**Ser-Val-Lys**

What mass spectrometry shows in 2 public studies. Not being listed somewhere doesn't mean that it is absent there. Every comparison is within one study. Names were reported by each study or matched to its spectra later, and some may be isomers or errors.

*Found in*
• cecal contents (Mus musculus): 1 study
• cecal contents (Mus musculus with Eggerthella lenta): 1 study
• large intestine contents (Mus musculus): 1 study
• large intestine contents (Mus musculus with Eggerthella lenta): 1 study
• small intestine contents (Mus musculus): 1 study
• small intestine contents (Mus musculus with Eggerthella lenta): 1 study
• small intestine lumen (microbial community with Homo sapiens): 1 study
• stool (microbial community with Homo sapiens): 1 study